napB Periplasmic nitrate reductase, electron transfer subunit in Pseudomonas aeruginosa [Q9I4G4]

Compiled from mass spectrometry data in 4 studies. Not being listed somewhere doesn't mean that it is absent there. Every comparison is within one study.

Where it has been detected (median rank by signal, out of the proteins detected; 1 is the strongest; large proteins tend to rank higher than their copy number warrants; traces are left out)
cultured cells  no. 1500 of 4100 (3 studies, 900 to 2200)
cultured cells (Pseudomonas aeruginosa with Pseudomonas phage phiKZ)  no. 2300 of 3300 (1 study)

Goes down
nutrient-replete growth vs 48 h nitrogen starvation [Pseudomonas aeruginosa UCBPP-PA14 cells in MOPS minimal medium]: 16-fold (n=4)

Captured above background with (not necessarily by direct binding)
heme probe IW02 vs DMSO [probe-labelled, biotin-enriched proteins from Pseudomonas aeruginosa PAO1 cells]: quantified only in probe IW02 (n=4)
heme probe IW28 vs DMSO [probe-labelled, biotin-enriched proteins from Pseudomonas aeruginosa PAO1 cells]: quantified only in probe IW28 (n=4)